Proteins in faeces of human infants with cow's milk allergy: host and gut bacterial metaproteome

Stool samples from infants diagnosed with cow's milk allergy were collected at enrolment and again 6 and 12 months later, during a trial in which the infants were fed either a hypoallergenic formula with added synbiotics (prebiotic fibres plus probiotic bacteria) or the same formula without them. Proteins were extracted directly from the faeces and identified against a database of human proteins and of proteomes from the bacterial species detected by 16S rRNA sequencing. This page pools all samples, so it describes a typical infant stool protein profile mixing host secretions with proteins made by gut microbes.

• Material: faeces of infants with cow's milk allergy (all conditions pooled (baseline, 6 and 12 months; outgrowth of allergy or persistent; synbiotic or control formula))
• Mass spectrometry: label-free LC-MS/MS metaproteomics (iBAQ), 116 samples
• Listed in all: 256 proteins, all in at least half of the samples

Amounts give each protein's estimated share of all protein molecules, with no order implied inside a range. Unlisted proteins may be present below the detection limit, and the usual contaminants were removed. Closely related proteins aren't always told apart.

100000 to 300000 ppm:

| Gene name | Accession | Description |
| --- | --- | --- |
| CELA3A | P09093 | Chymotrypsin-like elastase family member 3A |

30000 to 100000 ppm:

| Symbol | Accession | Protein | Organism |
| --- | --- | --- | --- |
| gap | G1WFC2 | Glyceraldehyde-3-phosphate dehydrogenase | Collinsella tanakaei |
| IGHA1 | P01876 | Immunoglobulin heavy constant alpha 1 | Homo sapiens |
| IGKC | P01834 | Immunoglobulin kappa constant | Homo sapiens |
| IGKV2D-30/IGKV2-30 | A0A075B6S6 | Immunoglobulin kappa variable 2D-30 | Homo sapiens |
| IGLV1-51 | P01701 | Immunoglobulin lambda variable 1-51 | Homo sapiens |

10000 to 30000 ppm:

| Id | Accession | Description | Matched species |
| --- | --- | --- | --- |
| A0A564W5P6 | A0A564W5P6 | triose-phosphate isomerase | Blautia luti |
| AMY2A | P04746 | Pancreatic alpha-amylase | Homo sapiens |
| APC1462_0680 | A0A0A1GMH3 | D-xylulose 5-phosphate/D-fructose 6-phosphate phosphoketolase | Bifidobacterium longum |
| IGKV2-24 | A0A0C4DH68 | Immunoglobulin kappa variable 2-24 | Homo sapiens |
| rpsL | A1A0S8 | Small ribosomal subunit protein uS12 | Bifidobacterium adolescentis |
| RUMOBE_02671 | A5ZUI6 | GGGtGRT protein | Blautia obeum |
| RY67_1060 | A0A0M4ME81 | Uncharacterized protein | Bifidobacterium longum |
| TTR | P02766 | Transthyretin | Homo sapiens |

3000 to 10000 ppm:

| Gene or accession | Accession | Name | Matched species |
| --- | --- | --- | --- |
| A0A4Q1RGS8 | A0A4Q1RGS8 | phosphoglycerate kinase | Blautia faecicola |
| ANPEP | P15144 | Aminopeptidase N | Homo sapiens |
| APC1462_0011 | A0A0A1GQP2 | Glutamate dehydrogenase | Bifidobacterium longum |
| aspS | A0A564W7L7 | aspartate--tRNA ligase | Blautia luti |
| atpD | A0A1V8PM18 | ATP synthase subunit beta | Bifidobacterium catenulatum |
| CPA1 | P15085 | Carboxypeptidase A1 | Homo sapiens |
| CTRC | Q99895 | Chymotrypsin-C | Homo sapiens |
| DPP4 | P27487 | Dipeptidyl peptidase 4 | Homo sapiens |
| efp | A0A4S5BCE7 | Elongation factor P | Bifidobacterium longum |
| eno | A0A151CBU1 | Enolase | Bifidobacterium bifidum |
| fba | A0A5B3GKY1 | Class II fructose-1,6-bisphosphate aldolase | Anaerostipes hadrus |
| fusA_1 | A0A173Z2F2 | Elongation factor G | Anaerostipes hadrus |
| IGHV3-15 | A0A0B4J1V0 | Immunoglobulin heavy variable 3-15 | Homo sapiens |
| IGHV3-7/IGHV3-21/IGHV3-48/… | P01780 | Immunoglobulin heavy variable 3-7 | Homo sapiens |
| IGKV1-6/IGKV1-17 | A0A0C4DH72 | Immunoglobulin kappa variable 1-6 | Homo sapiens |
| IGLV3-9/IGLV3-12/IGLV3-21 | A0A075B6K5 | Immunoglobulin lambda variable 3-9 | Homo sapiens |
| ilvC | A0A1D7MR86 | Ketol-acid reductoisomerase (NADP(+)) | Bifidobacterium longum |
| pflB | A0A0A1GN93 | Formate C-acetyltransferase | Bifidobacterium longum |
| PRH1 | P02810 | Salivary acidic proline-rich phosphoprotein 1/2 | Homo sapiens |
| PRSS1 | P07477 | Serine protease 1 | Homo sapiens |
| REG1A | P05451 | Lithostathine-1-alpha | Homo sapiens |
| rplL | D4BQL0 | 50S ribosomal protein L7/L12 | Bifidobacterium breve |
| rplM | D4BQP2 | 50S ribosomal protein L13 | Bifidobacterium breve |
| rps1_2 | A0A564VMJ4 | 30S ribosomal protein S1 | Blautia luti |
| rpsM | D4MYI5 | 30S ribosomal protein S13 | Anaerostipes hadrus |
| rpsP | A0A087DLI8 | 30S ribosomal protein S16 | Bifidobacterium adolescentis |
| S100A9 | P06702 | Protein S100-A9 | Homo sapiens |
| SERPINA1 | P01009 | Alpha-1-antitrypsin | Homo sapiens |
| tkt | A0A0M4LVE4 | Transketolase | Bifidobacterium bifidum |
| tuf | A0A1V8Q6P3 | Elongation factor Tu | Bifidobacterium dentium |
| tuf | A0A0M6X004 | Elongation factor Tu | Roseburia faecis |
| WP_008703889.1 | WP_008703889.1 | anaerobic carbon-monoxide dehydrogenase catalytic subunit |  |
| WP_008707391.1 | WP_008707391.1 | molecular chaperone DnaK |  |
| WP_022381348.1 | WP_022381348.1 | L-fucose isomerase |  |
| WP_025576899.1 | WP_025576899.1 | elongation factor G |  |

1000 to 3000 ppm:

| Gene or accession | Accession | Name | Matched species |
| --- | --- | --- | --- |
| A0A4R4FB20 | A0A4R4FB20 | IMP cyclohydrolase | Extibacter muris |
| A0A564VZL1 | A0A564VZL1 | cell division protein FtsZ | Blautia luti |
| A0A564W459 | A0A564W459 | 50S ribosomal protein L7/L12 | Blautia luti |
| A0A564W6Q4 | A0A564W6Q4 | dihydropteroate synthase | Blautia luti |
| A0A564W6T6 | A0A564W6T6 | Fe-S cluster assembly scaffold protein NifU | Blautia luti |
| A5ZQ54 | A5ZQ54 | glycine--tRNA ligase | Blautia obeum |
| ACTA1 | P68133 | Actin, alpha skeletal muscle | Homo sapiens |
| ALPI | P09923 | Intestinal-type alkaline phosphatase | Homo sapiens |
| AMY1A | P04745 | Alpha-amylase 1 | Homo sapiens |
| APC1462_0649 | A0A0A1GN56 | ANTAR domain-containing protein | Bifidobacterium longum |
| APS65_07205 | A0A151C3V8 | ABC transporter substrate-binding protein | Bifidobacterium longum |
| APS66_02165 | A0A0H2PUX6 | ABC transporter ATP-binding protein | Bifidobacterium bifidum |
| ASAH2 | Q9NR71 | Neutral ceramidase | Homo sapiens |
| B0085_1470 | A0A0H2PPC5 | 30S ribosomal protein S1 | Bifidobacterium bifidum |
| BatF92_23820 | A0A679HBI1 | Superoxide dismutase | Bacteroides thetaiotaomicron |
| BLJG463_00837 | A0A4S5BIU2 | Uncharacterized protein | Bifidobacterium longum |
| C0FQI1 | C0FQI1 | 30S ribosomal protein S2 | Roseburia inulinivorans |
| C4N26_09840 | A0A329TX60 | ABC transporter substrate-binding protein | Faecalibacterium prausnitzii |
| CELA3B | P08861 | Chymotrypsin-like elastase family member 3B | Homo sapiens |
| CL2_03670 | D4MXV3 | Nitrogen fixation protein NifU | Anaerostipes hadrus |
| CPB1 | P15086 | Carboxypeptidase B | Homo sapiens |
| DW802_00775 | A0A2N0ULE3 | Uncharacterized protein | Ruminococcus bromii |
| E6L38_08900 | A0A4S5BD18 | Extracellular solute-binding protein | Bifidobacterium longum |
| ENPP7 | Q6UWV6 | Ectonucleotide pyrophosphatase/phosphodiesterase family member 7 | Homo sapiens |
| F2Y87_30260 | A0A0K2HH17 | Tetratricopeptide repeat protein | Phocaeicola dorei |
| fhs | A0A4Q1RK61 | Formate--tetrahydrofolate ligase | Blautia faecicola |
| fucI | A0A3E4U7M2 | L-fucose isomerase | Hungatella hathewayi |
| fusA | A0A0A1GM74 | Elongation factor G | Bifidobacterium longum |
| fusA_2 | A0A0M6WYI7 | Elongation factor G | Roseburia faecis |
| fusA_3 | A0A564VEA5 | Elongation factor G | Blautia luti |
| gpmA | D4BQY3 | 2,3-bisphosphoglycerate-dependent phosphoglycerate mutase | Bifidobacterium breve |
| IGHV3-23/IGHV3-30-5/IGHV3-30 | P01764 | Immunoglobulin heavy variable 3-23 | Homo sapiens |
| IGKV6D-21/IGKV6-21 | A0A0A0MT36 | Immunoglobulin kappa variable 6D-21 | Homo sapiens |
| IGLV1-44 | P01699 | Immunoglobulin lambda variable 1-44 | Homo sapiens |
| IGLV4-69 | A0A075B6H9 | Immunoglobulin lambda variable 4-69 | Homo sapiens |
| ITLN2 | Q8WWU7 | Intelectin-2 | Homo sapiens |
| JCHAIN | P01591 | Immunoglobulin J chain | Homo sapiens |
| LGALS4 | P56470 | Galectin-4 | Homo sapiens |
| LYZ | P61626 | Lysozyme C | Homo sapiens |
| MGAM | O43451 | Maltase-glucoamylase | Homo sapiens |
| pgk | A0A0M4LSP9 | Phosphoglycerate kinase | Bifidobacterium longum |
| purA | A0A173S6X6 | adenylosuccinate synthase | Anaerostipes hadrus |
| rbr3A | D4MV01 | NADH peroxidase | Anaerostipes hadrus |
| rbr3A | A0A0M6WHL2 | Ferredoxin hydrogenase | Roseburia faecis |
| rplA | A0A087DLM8 | 50S ribosomal protein L1 | Bifidobacterium adolescentis |
| rplE | A0A0E2ZAK9 | 50S ribosomal protein L5 | Bifidobacterium bifidum |
| rplE | A0A173R7M3 | 50S ribosomal protein L5 | Anaerostipes hadrus |
| rplO | A0A1V8QE73 | 50S ribosomal protein L15 | Bifidobacterium longum |
| rpsB | A0A1Q2CBB9 | 30S ribosomal protein S2 | Anaerostipes hadrus |
| rpsB | A0A1S2VVX0 | 30S ribosomal protein S2 | Bifidobacterium longum |
| rpsC | A0A1S2VXU9 | 30S ribosomal protein S3 | Bifidobacterium longum |
| rpsM | A0A0M4LFR2 | 30S ribosomal protein S13 | Bifidobacterium longum |
| RY70_1115 | A0A0M4LYC9 | Putative ABC transporter extracellular-binding protein | Bifidobacterium bifidum |
| tal | A0A1V8PQU0 | Transaldolase | Bifidobacterium catenulatum |
| tpiA | D4MWH2 | Triosephosphate isomerase | Anaerostipes hadrus |
| tsf | A0A4S5B5N0 | Elongation factor Ts | Bifidobacterium longum |
| WP_008702995.1 | WP_008702995.1 | sirohydrochlorin cobaltochelatase |  |
| WP_008704006.1 | WP_008704006.1 | phosphoenolpyruvate carboxykinase (ATP) |  |
| WP_008704844.1 | WP_008704844.1 | ketol-acid reductoisomerase |  |
| WP_008706080.1 | WP_008706080.1 | sn-glycerol-3-phosphate ABC transporter ATP-binding protein UgpC |  |
| WP_020993443.1 | WP_020993443.1 | 30S ribosomal protein S6 | Blautia glucerasea |
| WP_022379996.1 | WP_022379996.1 | NADPH-dependent glutamate synthase |  |
| WP_025576924.1 | WP_025576924.1 | phosphate acetyltransferase | Blautia wexlerae |
| WP_025577090.1 | WP_025577090.1 | NADP-specific glutamate dehydrogenase |  |
| WP_025577638.1 | WP_025577638.1 | pyruvate, phosphate dikinase | Blautia wexlerae |
| WP_025578671.1 | WP_025578671.1 | pyruvate:ferredoxin (flavodoxin) oxidoreductase |  |
| WP_025579650.1 | WP_025579650.1 | chaperonin GroEL |  |
| WP_025579968.1 | WP_025579968.1 | BMP family ABC transporter substrate-binding protein |  |
| WP_025580507.1 | WP_025580507.1 | substrate-binding domain-containing protein |  |
| WP_025581189.1 | WP_025581189.1 | glucose-1-phosphate adenylyltransferase | Blautia wexlerae |
| WP_070089094.1 | WP_070089094.1 | triose-phosphate isomerase | Merdimonas faecis |
| WP_119240493.1 | WP_119240493.1 | pyruvate, phosphate dikinase |  |
| WP_144364831.1 | WP_144364831.1 | pyruvate, phosphate dikinase | Lacrimispora amygdalina |
| WP_156902361.1 | WP_156902361.1 | formate C-acetyltransferase | Ruminococcus callidus |
| WP_173767105.1 | WP_173767105.1 | transcription elongation factor GreA |  |

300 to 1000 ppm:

| Id | Accession | Protein | Matched species |
| --- | --- | --- | --- |
| A0A564VBH9 | A0A564VBH9 | serine--tRNA ligase | Blautia luti |
| A0A564W731 | A0A564W731 | 50S ribosomal protein L14 | Blautia luti |
| AMY2B | P19961 | Alpha-amylase 2B | Homo sapiens |
| ANXA2/ANXA2P2 | P07355 | Annexin A2 | Homo sapiens |
| APC1503_1509 | A0A0A1GSJ1 | ABC transporter periplasmic binding protein | Bifidobacterium longum |
| B5782_0915 | A0A1V8PQF9 | Transketolase | Bifidobacterium catenulatum |
| BIFBRE_02843 | D4BLB1 | ABC transporter, ATP-binding protein | Bifidobacterium breve |
| BIFBRE_04700 | D4BRG5 | ATPase family associated with various cellular activities (AAA) | Bifidobacterium breve |
| BVU_2020 | A6L1X3 | Putative outer membrane protein, probably involved in nutrient binding | Phocaeicola vulgatus |
| BVU_4065 | A6L7K3 | Major outer membrane protein OmpA | Phocaeicola vulgatus |
| C1853_16350 | A0A369M4T5 | Serine/threonine protein kinase | Eggerthella lenta |
| CDHR2 | Q9BYE9 | Cadherin-related family member 2 | Homo sapiens |
| CL2_23560 | D4MUZ9 | FAD/FMN-containing dehydrogenases | Anaerostipes hadrus |
| CUZD1 | Q86UP6 | CUB and zona pellucida-like domain-containing protein 1 | Homo sapiens |
| CYCS | P99999 | Cytochrome c | Homo sapiens |
| DWX59_25575 | A0A3E2WAH1 | Argininosuccinate lyase | Enterocloster aldensis |
| E1963_02695 | A0A4R4FH70 | GGGtGRT protein | Extibacter muris |
| E1963_15410 | A0A4R4FD77 | NADH peroxidase | Extibacter muris |
| E6L38_10710 | A0A4S5B9L3 | Extracellular solute-binding protein | Bifidobacterium longum |
| F2Y86_08200 | A0A5M6AB24 | Glutamate dehydrogenase | Bacteroides cellulosilyticus |
| fba | A0A6P1YYM0 | Class II fructose-1,6-bisphosphate aldolase | Blautia producta |
| fsa | A0A4Q1RER7 | fructose-6-phosphate aldolase | Blautia faecicola |
| fucI | C0FSH3 | L-fucose isomerase | Roseburia inulinivorans |
| fucO | D4BR15 | Lactaldehyde reductase | Bifidobacterium breve |
| fusA | A0A3E3EA17 | Elongation factor G | Thomasclavelia ramosa |
| gap | A0A374NEP2 | Glyceraldehyde-3-phosphate dehydrogenase | Ruminococcus bromii |
| gap | A0A1V8Q4N6 | Glyceraldehyde-3-phosphate dehydrogenase | Bifidobacterium dentium |
| gdhA | D4MXD7 | Glutamate dehydrogenase | Anaerostipes hadrus |
| glnA | D4BNG1 | Glutamine synthetase | Bifidobacterium breve |
| groL | A0A087DMJ5 | 60 kDa chaperonin | Bifidobacterium adolescentis |
| groL | A0A564W1T1 | chaperonin GroEL | Blautia luti |
| guaB | A0A133LKJ5 | Inosine-5-monophosphate dehydrogenase | Bifidobacterium longum |
| gutB | A0A173SJ33 | alcohol dehydrogenase catalytic domain-containing protein | Roseburia faecis |
| LGALS3BP | Q08380 | Galectin-3-binding protein | Homo sapiens |
| lytB_3 | A0A174JJZ0 | Cell wall binding repeat-containing protein | Enterocloster clostridioformis |
| MPO | P05164 | Myeloperoxidase | Homo sapiens |
| ompA | A0A2S4N3N0 | Outer membrane protein A | Escherichia fergusonii |
| PARMER_03319 | A7AIR2 | Uncharacterized protein | Parabacteroides merdae |
| pgi | A0A4P8KHU0 | Glucose-6-phosphate isomerase | Enterococcus avium |
| porA_2 | D4MYA7 | Pyruvate synthase subunit porA | Anaerostipes hadrus |
| PRB3 | Q04118 | Basic salivary proline-rich protein 3 | Homo sapiens |
| rbr3A | A0A564W510 | Reverse rubrerythrin-1 | Blautia luti |
| rbr3B | A0A329TYK0 | NADH peroxidase | Faecalibacterium prausnitzii |
| rpiA | A0A0A8NDX0 | Ribose-5-phosphate isomerase A | Bifidobacterium longum |
| rplB | A0A1V8Q531 | 50S ribosomal protein L2 | Bifidobacterium dentium |
| rplE | A0A0M6X1M0 | 50S ribosomal protein L5 | Roseburia faecis |
| rplL | D4MUG4 | 50S ribosomal protein L7/L12 | Anaerostipes hadrus |
| rplQ | A0A564W4C3 | 50S ribosomal protein L17 | Blautia luti |
| rpoB | A0A0A1GRX3 | DNA-directed RNA polymerase subunit beta | Bifidobacterium longum |
| RUMOBE_00089 | A5ZM72 | BMC domain-containing protein | Blautia obeum |
| RUMOBE_03671 | A5ZXB8 | molecular chaperone HtpG | Blautia obeum |
| RUMOBE_04044 | A5ZYD5 | dihydropteroate synthase | Blautia obeum |
| serC | B0NNZ4 | Phosphoserine aminotransferase | Bacteroides stercoris |
| sufC | A0A0A1GMN7 | ABC transporter ATP-binding protein | Bifidobacterium longum |
| tig | A0A0A1GQS8 | Trigger factor | Bifidobacterium longum |
| tuf | A0A2Y9BLV7 | Elongation factor Tu | Faecalicatena orotica |
| tuf | A0A3E3EA02 | Elongation factor Tu | Thomasclavelia ramosa |
| WP_008703264.1 | WP_008703264.1 | knotted carbamoyltransferase YgeW |  |
| WP_008703871.1 | WP_008703871.1 | bifunctional 5,10-methylene-tetrahydrofolate dehydrogenase/5,10-methylene-tetrahydrofolate cyclohydrolase |  |
| WP_008704062.1 | WP_008704062.1 | type I glyceraldehyde-3-phosphate dehydrogenase |  |
| WP_008704084.1 | WP_008704084.1 | glycogen synthase GlgA |  |
| WP_008705993.1 | WP_008705993.1 | trigger factor |  |
| WP_008706258.1 | WP_008706258.1 | 4-hydroxy-tetrahydrodipicolinate synthase |  |
| WP_008707777.1 | WP_008707777.1 | phospho-sugar mutase |  |
| WP_019162109.1 | WP_019162109.1 | elongation factor Ts | Blautia glucerasea |
| WP_020993888.1 | WP_020993888.1 | phosphoribosylaminoimidazolesuccinocarboxamide synthase |  |
| WP_020993932.1 | WP_020993932.1 | formate C-acetyltransferase |  |
| WP_021926205.1 | WP_021926205.1 | dihydropteroate synthase |  |
| WP_022379939.1 | WP_022379939.1 | class II fructose-1,6-bisphosphate aldolase |  |
| WP_022380764.1 | WP_022380764.1 | CO dehydrogenase/CO-methylating acetyl-CoA synthase complex subunit beta |  |
| WP_025577065.1 | WP_025577065.1 | acetyl-CoA decarbonylase/synthase complex subunit gamma |  |
| WP_025577186.1 | WP_025577186.1 | polyribonucleotide nucleotidyltransferase |  |
| WP_025578071.1 | WP_025578071.1 | ABC transporter substrate-binding protein |  |
| WP_025578173.1 | WP_025578173.1 | carbamate kinase | Blautia wexlerae |
| WP_025578975.1 | WP_025578975.1 | extracellular solute-binding protein |  |
| WP_025579446.1 | WP_025579446.1 | glutamine synthetase III | Blautia wexlerae |
| WP_025580586.1 | WP_025580586.1 | class II aldolase/adducin family protein |  |
| WP_025580805.1 | WP_025580805.1 | ATP-dependent chaperone ClpB | Blautia wexlerae |
| WP_081703234.1 | WP_081703234.1 | diaminopimelate epimerase | Blautia wexlerae |
| WP_147600180.1 | WP_147600180.1 | pyruvate, phosphate dikinase | Blautia caecimuris |
| WP_148461988.1 | WP_148461988.1 | oxaloacetate decarboxylase subunit alpha | Blautia faecis |
| WP_195361035.1 | WP_195361035.1 | SusC/RagA family TonB-linked outer membrane protein | Phocaeicola massiliensis |
| xylA | D6D732 | Xylose isomerase | Bacteroides xylanisolvens |

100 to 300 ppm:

| Id | Protein id | Description | Organism |
| --- | --- | --- | --- |
| adhE | A0A6L9SKI8 | Aldehyde-alcohol dehydrogenase | Bifidobacterium dentium |
| APC1462_1621 | A0A075NBU2 | ABC transporter substrate-binding protein | Bifidobacterium longum |
| BIFBRE_03436 | D4BMY9 | ABC transporter, solute-binding protein | Bifidobacterium breve |
| BIFBRE_04756 | D4BRM1 | Antigen 84 | Bifidobacterium breve |
| BVU_0563 | A6KXV7 | Putative outer membrane protein, probably involved in nutrient binding | Phocaeicola vulgatus |
| CLCA1 | A8K7I4 | Calcium-activated chloride channel regulator 1 | Homo sapiens |
| DMBT1 | Q9UGM3 | Scavenger receptor cysteine-rich domain-containing protein DMBT1 | Homo sapiens |
| dnaK | Q83MH5 | Chaperone protein DnaK | Shigella flexneri |
| dnaK | A0A0E2ZW63 | Chaperone protein DnaK | Bifidobacterium bifidum |
| dnaK | A0A2Y9BMY6 | Chaperone protein DnaK | Faecalicatena orotica |
| DW002_15030 | A0A3R6KUX2 | Tetratricopeptide repeat protein | Parabacteroides distasonis |
| EPX | P11678 | Eosinophil peroxidase | Homo sapiens |
| ettA | A0A087D7M4 | Energy-dependent translational throttle protein EttA | Bifidobacterium scardovii |
| FTH1 | P02794 | Ferritin heavy chain | Homo sapiens |
| GBA80_00680 | A0A1V8PNZ7 | Alpha-D-glucose phosphate-specific phosphoglucomutase | Bifidobacterium catenulatum |
| gltX | A0A0A1GPS4 | Glutamate--tRNA ligase | Bifidobacterium longum |
| guaA | A0A173QWB4 | GMP synthase [glutamine-hydrolyzing] | Anaerostipes hadrus |
| guaB | D4MZ60 | Inosine-5-monophosphate dehydrogenase | Anaerostipes hadrus |
| HMPREF0177_00331 | A0A1V8QLW4 | Phosphate acetyltransferase | Bifidobacterium longum |
| HMPREF0177_01110 | E5XYQ5 | F5/8 type C domain-containing protein | Bifidobacterium longum |
| LTF | P02788 | Lactotransferrin | Homo sapiens |
| M72_30591 | A0A0M6WQN5 | BIG2 domain-containing protein | Roseburia faecis |
| MYH1 | P12882 | Myosin-1 | Homo sapiens |
| pckA | A0A329U252 | Phosphoenolpyruvate carboxykinase (ATP) | Faecalibacterium prausnitzii |
| pepD | A0A0A1GP94 | Dipeptidase | Bifidobacterium longum |
| pnp | D4BMG2 | Polyribonucleotide nucleotidyltransferase | Bifidobacterium breve |
| ppdK | D4MZ71 | Pyruvate, phosphate dikinase | Anaerostipes hadrus |
| purH | A0A1V8R6E8 | Bifunctional purine biosynthesis protein PurH | Bifidobacterium longum |
| sdhA | D1PG79 | Fumarate reductase/succinate dehydrogenase flavoprotein subunit | Segatella copri |
| thrS | A5ZV25 | threonine--tRNA ligase | Blautia obeum |
| TPI1 | P60174 | Triosephosphate isomerase | Homo sapiens |
| ugpC_3 | A0A174KBQ7 | sn-glycerol-3-phosphate ABC transporter ATP-binding protein UgpC | Enterocloster clostridioformis |
| uxaC | A0A1G9V7J2 | Uronate isomerase | Lachnospira pectinoschiza |
| WP_008704048.1 | WP_008704048.1 | 2,3-bisphosphoglycerate-independent phosphoglycerate mutase |  |
| WP_022067817.1 | WP_022067817.1 | rhamnulokinase |  |
| WP_025578648.1 | WP_025578648.1 | formate dehydrogenase subunit alpha |  |
| WP_025580226.1 | WP_025580226.1 | DNA-directed RNA polymerase subunit beta | Blautia wexlerae |
| WP_025580227.1 | WP_025580227.1 | DNA-directed RNA polymerase subunit beta | Blautia wexlerae |
| WP_025581249.1 | WP_025581249.1 | flavin reductase | Blautia wexlerae |
| xylA | A0A1V8PPG7 | Xylose isomerase | Bifidobacterium catenulatum |

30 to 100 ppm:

| Gene or accession | Accession | Name | Matched species |
| --- | --- | --- | --- |
| A0A564W6C1 | A0A564W6C1 | carbamoyl-phosphate synthase large subunit | Blautia luti |
| DSP | P15924 | Desmoplakin | Homo sapiens |
| F2Y61_08575 | A0A1Y4PGU5 | Cell surface protein | Phocaeicola dorei |
| FCGBP | Q9Y6R7 | IgGFc-binding protein | Homo sapiens |
| ileS | A0A564W5N1 | isoleucine--tRNA ligase | Blautia luti |
| MYH7 | P12883 | Myosin-7 | Homo sapiens |
| nifJ | A0A329TXX1 | Pyruvate:ferredoxin (Flavodoxin) oxidoreductase | Faecalibacterium prausnitzii |
| rpoC | A0A1V8PLT8 | DNA-directed RNA polymerase subunit beta | Bifidobacterium catenulatum |
| SAMN02745178_00504 | A0A1T4WH35 | Pyruvate, phosphate dikinase | Gemmiger formicilis |

The human proteins near the top are mainly pancreatic digestive enzymes such as elastase 3A, trypsin, carboxypeptidase A1, chymotrypsin-C and pancreatic amylase, together with secretory antibody chains such as the IgA heavy chain and kappa constant region, as expected for intestinal contents. Bacterial proteins are dominated by abundant housekeeping functions, including glycolytic enzymes, elongation factors and ribosomal proteins, plus the phosphoketolase characteristic of bifidobacterial sugar metabolism. Values are percentage shares of the total molar protein signal, not absolute amounts. The samples are repeated collections from fewer infants across up to three time points, not independent individuals. Species assignments for bacterial proteins depend on a database built from 16S sequencing, and conserved proteins shared by related species can be attributed to only one of them.